# TG 8:0_18:2_18:2

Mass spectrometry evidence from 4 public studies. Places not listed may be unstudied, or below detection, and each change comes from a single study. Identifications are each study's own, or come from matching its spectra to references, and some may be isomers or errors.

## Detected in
  skeletal muscle (Mus musculus)	1 study
  adipose tissue (Mus musculus)	1 study
  blood plasma (Mus musculus)	1 study

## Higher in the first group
  low vs high oleic acid diet, both with vehicle [blood plasma of B16F10 melanoma-bearing C57BL/6 mice]: 30x (n=6)